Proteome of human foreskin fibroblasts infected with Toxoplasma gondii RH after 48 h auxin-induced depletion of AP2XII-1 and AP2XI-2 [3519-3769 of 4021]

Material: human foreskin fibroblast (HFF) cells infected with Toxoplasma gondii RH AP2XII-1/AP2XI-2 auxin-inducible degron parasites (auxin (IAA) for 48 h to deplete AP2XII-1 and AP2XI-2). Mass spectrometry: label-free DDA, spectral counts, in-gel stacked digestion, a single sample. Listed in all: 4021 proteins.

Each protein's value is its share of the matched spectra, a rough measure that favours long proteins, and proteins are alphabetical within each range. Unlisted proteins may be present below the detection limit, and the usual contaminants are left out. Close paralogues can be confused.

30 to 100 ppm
Aladin (AAAS) from Homo sapiens; Phospholipid-transporting ATPase ABCA3 (ABCA3) from Homo sapiens; Putative protein-lysine deacylase ABHD14B (ABHD14B) from Homo sapiens; Beta-actin-like protein 2 (ACTBL2) from Homo sapiens; RAC-alpha serine/threonine-protein kinase (AKT1) from Homo sapiens; Chitobiosyldiphosphodolichol beta-mannosyltransferase (ALG1) from Homo sapiens; ADP-ribosylation factor-like protein 3 (ARL3) from Homo sapiens; Actin-related protein 2/3 complex subunit 5 (ARPC5) from Homo sapiens; Arylsulfatase B (ARSB) from Homo sapiens; Autophagy-related protein 9A (ATG9A) from Homo sapiens; Phospholipid-transporting ATPase IG (ATP11C) from Homo sapiens; V-type proton ATPase subunit G 1 (ATP6V1G1) from Homo sapiens; Branched-chain-amino-acid aminotransferase, cytosolic (BCAT1) from Homo sapiens; DNA-directed RNA polymerase I subunit RPA12 (BN1205_001770) from Toxoplasma gondii; RNA polymerase II associated Paf1 complex component PAF1 (BN1205_002160) from Toxoplasma gondii.
Prefoldin subunit, putative (BN1205_003410) from Toxoplasma gondii; V-type proton ATPase subunit G (BN1205_005430) from Toxoplasma gondii; DNA-directed RNA polymerases I, II, and III subunit RPABC5 (BN1205_006950) from Toxoplasma gondii; Ferredoxin-fold anticodon binding domain-containing protein (BN1205_008710) from Toxoplasma gondii; Activator of hsp90 atpase, n-terminal protein (BN1205_008760) from Toxoplasma gondii; Protein transport protein Sec61 subunit beta (BN1205_008900) from Toxoplasma gondii; SART-1 domain-containing protein (BN1205_009570) from Toxoplasma gondii; RNA recognition motif-containing protein (BN1205_010075) from Toxoplasma gondii; SAG-related sequence SRS16E (BN1205_011260) from Toxoplasma gondii; Uncharacterized protein (BN1205_013070) from Toxoplasma gondii; WW domain containing protein (BN1205_014590) from Toxoplasma gondii; Peptidyl-prolyl cis-trans isomerase E, putative (BN1205_015750) from Toxoplasma gondii; Putative transmembrane protein (BN1205_015800) from Toxoplasma gondii; Putative N6-adenosine-methyltransferase (BN1205_015850) from Toxoplasma gondii; Putative splicing factor DIM1 (BN1205_017350) from Toxoplasma gondii.
Nuclear envelope pore membrane protein POM 121 (BN1205_019910) from Toxoplasma gondii; Phosphoglycerate mutase family protein (BN1205_020340) from Toxoplasma gondii; Aldo/keto reductase family oxidoreductase,putative (BN1205_021270) from Toxoplasma gondii; SRS29A (BN1205_022090) from Toxoplasma gondii; RNA binding motif-containing protein (BN1205_022310) from Toxoplasma gondii; SKIP/SNW domain-containing protein (BN1205_022360) from Toxoplasma gondii; G-patch domain-containing protein (BN1205_022570) from Toxoplasma gondii; dolichyl-diphosphooligosaccharide--protein glycotransferase (BN1205_024140) from Toxoplasma gondii; Uncharacterized protein (BN1205_024880) from Toxoplasma gondii; ThiF family domain-containing protein (BN1205_025810) from Toxoplasma gondii; Kelch motif domain-containing protein (BN1205_026110) from Toxoplasma gondii; SUSA family (BN1205_028805) from Toxoplasma gondii; Gas41, putative (BN1205_030080) from Toxoplasma gondii; Longevity-assurance (LAG1) domain-containing protein (BN1205_032050) from Toxoplasma gondii; Thioesterase domain-containing protein (BN1205_033085) from Toxoplasma gondii.
RAP domain-containing protein (BN1205_033230) from Toxoplasma gondii; Putative RNA methyltransferase (BN1205_033320) from Toxoplasma gondii; Ribosomal RNA-processing protein 43 (BN1205_033760) from Toxoplasma gondii; GPN-loop GTPase 3 (BN1205_034653) from Toxoplasma gondii; WD domain-containing protein (BN1205_035160) from Toxoplasma gondii; Transcription factor E(Y)2 (BN1205_035355) from Toxoplasma gondii; 60S ribosomal protein L36 (BN1205_036110) from Toxoplasma gondii; SRS22F (BN1205_036270) from Toxoplasma gondii; SAG-related sequence SRS47D (BN1205_036480) from Toxoplasma gondii; Uncharacterized protein (BN1205_037710) from Toxoplasma gondii; Small nuclear ribonucleoprotein (BN1205_038880) from Toxoplasma gondii; FMP27 C-terminal domain-containing protein (BN1205_039540) from Toxoplasma gondii; Manganese resistance 1 protein, putative (BN1205_040280) from Toxoplasma gondii; Uncharacterized protein (BN1205_043120) from Toxoplasma gondii; Adenosine/AMP deaminase domain-containing protein (BN1205_043570) from Toxoplasma gondii.
Zinc finger (C3HC4 RING finger) protein,putative (BN1205_045910) from Toxoplasma gondii; Putative transmembrane protein (BN1205_046020) from Toxoplasma gondii; RNA recognition motif-containing protein (BN1205_046310) from Toxoplasma gondii; Bromo domain-containing protein (BN1205_049090) from Toxoplasma gondii; RNA helicase (BN1205_049180) from Toxoplasma gondii; ubiquitinyl hydrolase 1 (BN1205_049450) from Toxoplasma gondii; Uncharacterized protein (BN1205_049580) from Toxoplasma gondii; Uncharacterized protein (BN1205_051410) from Toxoplasma gondii; Mitochondrial association factor 1 (BN1205_051550) from Toxoplasma gondii; SRS13 (BN1205_053085) from Toxoplasma gondii; SCY kinase-related protein (Incomplete catalytic triad) (BN1205_053380) from Toxoplasma gondii; Vps53 family, N-terminal protein (BN1205_054050) from Toxoplasma gondii; Armadillo/beta-catenin-like repeat-containing protein (BN1205_054620) from Toxoplasma gondii; Transmembrane protein (BN1205_056100) from Toxoplasma gondii; Cation channel family transporter (BN1205_056900) from Toxoplasma gondii.
Autophagy-related protein (BN1205_057390) from Toxoplasma gondii; UDP-galactose transporter family protein (BN1205_057930) from Toxoplasma gondii; Ubiquitin family protein (BN1205_057947) from Toxoplasma gondii; RRM / zinc finger (CCCH type) domain-containing protein (BN1205_057990) from Toxoplasma gondii; Uncharacterized protein (BN1205_060770) from Toxoplasma gondii; Uncharacterized protein (BN1205_061610) from Toxoplasma gondii; SRS43 (BN1205_062310) from Toxoplasma gondii; Aminotransferase, putative (BN1205_062670) from Toxoplasma gondii; Uncharacterized protein (BN1205_063400) from Toxoplasma gondii; 3'(2'),5'-bisphosphate nucleotidase 1 (BN1205_064125) from Toxoplasma gondii; Transcription factor s-ii (Tfiis), central domain-containing protein (BN1205_065540) from Toxoplasma gondii; SRS40E (BN1205_065630) from Toxoplasma gondii; Exosome complex exonuclease, putative (BN1205_065700) from Toxoplasma gondii; Transmembrane amino acid transporter protein (BN1205_067040) from Toxoplasma gondii; Uncharacterized protein (BN1205_067730) from Toxoplasma gondii.
Putative transmembrane protein (BN1205_067760) from Toxoplasma gondii; 28 kDa antigen (BN1205_068530) from Toxoplasma gondii; peptidylprolyl isomerase (BN1205_069130) from Toxoplasma gondii; UTP-monosaccharide-1-phosphate uridylyltransferase (BN1205_071540) from Toxoplasma gondii; Copper transport protein (BN1205_072010) from Toxoplasma gondii; Oxidation resistance protein 1 (BN1205_072460) from Toxoplasma gondii; C2H2-type domain-containing protein (BN1205_072863) from Toxoplasma gondii; Apicoplast triosephosphate translocator APT1 (BN1205_073420) from Toxoplasma gondii; 2-(3-amino-3-carboxypropyl)histidine synthase subunit 1 (BN1205_073430) from Toxoplasma gondii; Acylphosphatase (BN1205_075510) from Toxoplasma gondii; Rhoptry protein 6 (BN1205_075810) from Toxoplasma gondii; Homocysteine S-methyltransferase-1 (BN1205_076690) from Toxoplasma gondii; Inhibitor of cysteine protease 1 (BN1205_077070) from Toxoplasma gondii; NOT2 / NOT3 / NOT5 family domain-containing protein (BN1205_077300) from Toxoplasma gondii; Uncharacterized protein (BN1205_079060) from Toxoplasma gondii.
NOL1/NOP2/sun family domain-containing protein (BN1205_079110) from Toxoplasma gondii; Putative ribonuclease ZC3H12D (BN1205_080690) from Toxoplasma gondii; Uncharacterized protein (BN1205_081080) from Toxoplasma gondii; NEDD8-activating enzyme E1 catalytic subunit (BN1205_081420) from Toxoplasma gondii; Phosphoacetylglucosamine mutase (BN1205_081620) from Toxoplasma gondii; Putative transmembrane protein (BN1205_081670) from Toxoplasma gondii; Putative transmembrane protein (BN1205_082470) from Toxoplasma gondii; Putative transmembrane protein (BN1205_083215) from Toxoplasma gondii; ATP-dependent heat shock protein, putative (BN1205_083540) from Toxoplasma gondii; Uroporphyrinogen decarboxylase (BN1205_083680) from Toxoplasma gondii; Serine/threonine-protein phosphatase (BN1205_083810) from Toxoplasma gondii; serine C-palmitoyltransferase (BN1205_084390) from Toxoplasma gondii; Uncharacterized protein (BN1205_087025) from Toxoplasma gondii; Actin depolymerizing protein (Twinfilin) (BN1205_088970) from Toxoplasma gondii; carnosine N-methyltransferase (BN1205_090100) from Toxoplasma gondii.
DNA-directed RNA polymerase II RPB5 (BN1205_090710) from Toxoplasma gondii; Nmda receptor glutamate-binding chain (BN1205_093700) from Toxoplasma gondii; Putative transmembrane protein (BN1205_094440) from Toxoplasma gondii; Putative integral membrane protein (BN1205_094970) from Toxoplasma gondii; SURF1-like protein (BN1205_095250) from Toxoplasma gondii; Small nuclear ribonucleoprotein G (BN1205_099900) from Toxoplasma gondii; GYF domain protein (BN1205_100830) from Toxoplasma gondii; guanylate kinase (BN1205_102820) from Toxoplasma gondii; Membrane protein (BN1205_102930) from Toxoplasma gondii; Breast carcinoma amplified sequence protein 2 (BN1205_103480) from Toxoplasma gondii; protein-serine/threonine phosphatase (BN1205_104240) from Toxoplasma gondii; 6-pyruvoyltetrahydropterin synthase (BN1205_107220) from Toxoplasma gondii; Sulfurtransferase (BN1205_107350) from Toxoplasma gondii; U1 small nuclear ribonucleoprotein, putative (BN1205_107850) from Toxoplasma gondii; Bystin (BYSL) from Homo sapiens.
Calcyclin-binding protein (CACYBP) from Homo sapiens; CDK5 regulatory subunit-associated protein 3 (CDK5RAP3) from Homo sapiens; Carbohydrate sulfotransferase 14 (CHST14) from Homo sapiens; Cold-inducible RNA-binding protein (CIRBP) from Homo sapiens; Lipid scramblase CLPTM1L (CLPTM1L) from Homo sapiens; ATP-dependent clpX-like chaperone, mitochondrial (CLPX) from Homo sapiens; Collagen alpha-1(VIII) chain (COL8A1) from Homo sapiens; Chondroitin sulfate N-acetylgalactosaminyltransferase 2 (CSGALNACT2) from Homo sapiens; Lysosomal protective protein (CTSA) from Homo sapiens; Protein CASP (CUX1) from Homo sapiens; CXXC motif containing zinc binding protein (CZIB) from Homo sapiens; D-dopachrome decarboxylase (DDT) from Homo sapiens; Dynein light chain Tctex-type 1 (DYNLT1) from Homo sapiens; Enoyl-CoA delta isomerase 2 (ECI2) from Homo sapiens; Eukaryotic translation initiation factor 3 subunit J (EIF3J) from Homo sapiens.
ER membrane protein complex subunit 3 (EMC3) from Homo sapiens; Endoplasmic reticulum-Golgi intermediate compartment protein 2 (ERGIC2) from Homo sapiens; rRNA 2'-O-methyltransferase fibrillarin (FBL) from Homo sapiens; Glia maturation factor beta (GMFB) from Homo sapiens; Guanine nucleotide-binding protein G(i) subunit alpha-1 (GNAI1) from Homo sapiens; Golgi pH regulator A (GPR89A) from Homo sapiens; GrpE protein homolog 1, mitochondrial (GRPEL1) from Homo sapiens; Glutathione S-transferase Mu 4 (GSTM4) from Homo sapiens; HIG1 domain family member 1A, mitochondrial (HIGD1A) from Homo sapiens; HLA class I histocompatibility antigen, C alpha chain (HLA-C) from Homo sapiens; Heme oxygenase 1 (HMOX1) from Homo sapiens; Integrator complex subunit 9 (INTS9) from Homo sapiens; Integral membrane protein 2B (ITM2B) from Homo sapiens; La-related protein 4 (LARP4) from Homo sapiens; Legumain (LGMN) from Homo sapiens.
Cell growth-regulating nucleolar protein (LYAR) from Homo sapiens; Cation-dependent mannose-6-phosphate receptor (M6PR) from Homo sapiens; Myristoylated alanine-rich C-kinase substrate (MARCKS) from Homo sapiens; Calcium uptake protein 2, mitochondrial (MICU2) from Homo sapiens; Mitochondrial pyruvate carrier 2 (MPC2) from Homo sapiens; Large ribosomal subunit protein bL19m (MRPL19) from Homo sapiens; Small ribosomal subunit protein mS35 (MRPS35) from Homo sapiens; Myosin regulatory light polypeptide 9 (MYL9) from Homo sapiens; N-alpha-acetyltransferase 50 (NAA50) from Homo sapiens; NAD(P)H-hydrate epimerase (NAXE) from Homo sapiens; Condensin complex subunit 1 (NCAPD2) from Homo sapiens; NADH dehydrogenase [ubiquinone] 1 alpha subcomplex subunit 12 (NDUFA12) from Homo sapiens; Cytochrome c oxidase subunit NDUFA4 (NDUFA4) from Homo sapiens; NADH dehydrogenase [ubiquinone] 1 alpha subcomplex subunit 6 (NDUFA6) from Homo sapiens; NADH dehydrogenase [ubiquinone] 1 beta subcomplex subunit 4 (NDUFB4) from Homo sapiens.
Nectin-2 (NECTIN2) from Homo sapiens; Protein NipSnap homolog 1 (NIPSNAP1) from Homo sapiens; Nicotinamide/nicotinic acid mononucleotide adenylyltransferase 1 (NMNAT1) from Homo sapiens; Nucleolar protein 58 (NOP58) from Homo sapiens; Nucleoporin NUP188 (NUP188) from Homo sapiens; Nucleoporin p58/p45 (NUP58) from Homo sapiens; Phosphopentomutase (PGM2) from Homo sapiens; Peptidyl-prolyl cis-trans isomerase NIMA-interacting 1 (PIN1) from Homo sapiens; Type 1 phosphatidylinositol 4,5-bisphosphate 4-phosphatase (PIP4P1) from Homo sapiens; Pyridoxal phosphate homeostasis protein (PLPBP) from Homo sapiens; Phospholipid scramblase 1 (PLSCR1) from Homo sapiens; Polymerase delta-interacting protein 2 (POLDIP2) from Homo sapiens; Protein phosphatase 1F (PPM1F) from Homo sapiens; Phostensin (PPP1R18) from Homo sapiens; Serine/threonine-protein phosphatase 5 (PPP5C) from Homo sapiens.
Mitochondrial ribonuclease P catalytic subunit (PRORP) from Homo sapiens; Proteasome assembly chaperone 1 (PSMG1) from Homo sapiens; Tyrosine-protein phosphatase non-receptor type 11 (PTPN11) from Homo sapiens; Ras-related protein Rab-5B (RAB5B) from Homo sapiens; Ras-related protein Ral-B (RALB) from Homo sapiens; RNA-binding motif, single-stranded-interacting protein 1 (RBMS1) from Homo sapiens; RNA-binding motif protein, X chromosome (RBMX) from Homo sapiens; Reticulocalbin-2 (RCN2) from Homo sapiens; Small ribosomal subunit protein eS26 (RPS26) from Homo sapiens; RNA transcription, translation and transport factor protein (RTRAF) from Homo sapiens; Protein S100-A6 (S100A6) from Homo sapiens; Small COPII coat GTPase SAR1B (SAR1B) from Homo sapiens; SAP domain-containing ribonucleoprotein (SARNP) from Homo sapiens; Secretory carrier-associated membrane protein 2 (SCAMP2) from Homo sapiens; Secretory carrier-associated membrane protein 4 (SCAMP4) from Homo sapiens.
Stearoyl-CoA desaturase (SCD) from Homo sapiens; Plasminogen activator inhibitor 1 (SERPINE1) from Homo sapiens; Splicing factor 3B subunit 4 (SF3B4) from Homo sapiens; Neutral amino acid transporter A (SLC1A4) from Homo sapiens; Sodium/myo-inositol cotransporter (SLC5A3) from Homo sapiens; High affinity cationic amino acid transporter 1 (SLC7A1) from Homo sapiens; Putative small nuclear ribonucleoprotein G-like protein 15 (SNRPGP15) from Homo sapiens; Signal recognition particle 14 kDa protein (SRP14) from Homo sapiens; Sushi repeat-containing protein SRPX (SRPX) from Homo sapiens; Stathmin (STMN1) from Homo sapiens; Transcription elongation factor SPT6 (SUPT6H) from Homo sapiens; Synaptojanin-2-binding protein (SYNJ2BP) from Homo sapiens; Tax1-binding protein 3 (TAX1BP3) from Homo sapiens; OB-fold nucleic acid binding domain-containing protein (TGVEG_203170) from Toxoplasma gondii; RNA recognition motif protein (TGVEG_208350) from Toxoplasma gondii.
CD2 antigen cytoplasmic tail-binding protein 2 (TGVEG_217010) from Toxoplasma gondii; Mrna cleavage factor family protein (TGVEG_221190) from Toxoplasma gondii; Mitochondrial import inner membrane translocase subunit (TGVEG_227870) from Toxoplasma gondii; Dense granule protein GRA11 (TGVEG_237800) from Toxoplasma gondii; Synaptobrevin protein (TGVEG_248100) from Toxoplasma gondii; POPLD (NUC188) domain-containing protein (TGVEG_254730) from Toxoplasma gondii; Uncharacterized protein (TGVEG_262935) from Toxoplasma gondii; Dense granular protein GRA10 (TGVEG_268900) from Toxoplasma gondii; Thrombospondin type 1 domain-containing protein (TGVEG_277910) from Toxoplasma gondii; Transmembrane protein (TGVEG_278250) from Toxoplasma gondii; 30S ribosomal protein S5 (TGVEG_285970) from Toxoplasma gondii; Transcriptional repressor TCF25 (TGVEG_290240) from Toxoplasma gondii; Transporter, major facilitator family protein (TGVEG_297245) from Toxoplasma gondii; VTC domain-containing protein (TGVEG_299080) from Toxoplasma gondii; Exosomal 3'-5' exoribonuclease complex subunit (TGVEG_312400) from Toxoplasma gondii.
DNA-directed RNA polymerase II RPB11A (TGVEG_315920) from Toxoplasma gondii; TIP41-like protein (TIPRL) from Homo sapiens; Calcium load-activated calcium channel (TMCO1) from Homo sapiens; Transmembrane emp24 domain-containing protein 4 (TMED4) from Homo sapiens; Transmembrane protein 115 (TMEM115) from Homo sapiens; Sigma intracellular receptor 2 (TMEM97) from Homo sapiens; Ubiquitin-protein ligase E3C (UBE3C) from Homo sapiens; Vesicle-associated membrane protein 7 (VAMP7) from Homo sapiens; Vacuole membrane protein 1 (VMP1) from Homo sapiens; Protein YIPF5 (YIPF5) from Homo sapiens; ATP-dependent zinc metalloprotease YME1L1 (YME1L1) from Homo sapiens.